== SPCC162.03, Uncharacterized oxidoreductase C162.03 in Schizosaccharomyces pombe ==

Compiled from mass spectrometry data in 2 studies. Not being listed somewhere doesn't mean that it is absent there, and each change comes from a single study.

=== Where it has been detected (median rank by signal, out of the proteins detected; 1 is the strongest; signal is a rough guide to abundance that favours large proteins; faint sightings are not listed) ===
  cultured cells | rank 1100 of 2400 (2 studies, 1100 to 1200)

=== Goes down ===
  fission yeast p41-nmt1:slp1 cells grown in EMM | thiamine (3 h, slp1 repression) vs no thiamine (3 h) | 2× (n=4)
  fission yeast p41-nmt1:slp1 cells grown in EMM | thiamine (4 h, slp1 repression) vs 0 h | 2× (n=4)
  fission yeast p41-nmt1:slp1 cells grown in EMM | thiamine (5 h, slp1 repression) vs 0 h | 2.4× (n=4)
  fission yeast p41-nmt1:slp1 cells grown in EMM | thiamine (6 h, slp1 repression) vs 0 h | 2.4× (n=4)